MICOS complex subunit (LOC111772179), Equus caballus

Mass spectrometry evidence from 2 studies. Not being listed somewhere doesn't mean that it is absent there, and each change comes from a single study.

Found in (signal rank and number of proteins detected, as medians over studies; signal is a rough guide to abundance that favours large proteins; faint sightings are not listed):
- superficial digital flexor tendon	rank 610 of 4600 (1 study)
- common digital extensor tendon	rank 590 of 3800 (1 study)
- deep digital flexor tendon	rank 640 of 3900 (1 study)
- articular cartilage	rank 1600 of 3000 (1 study)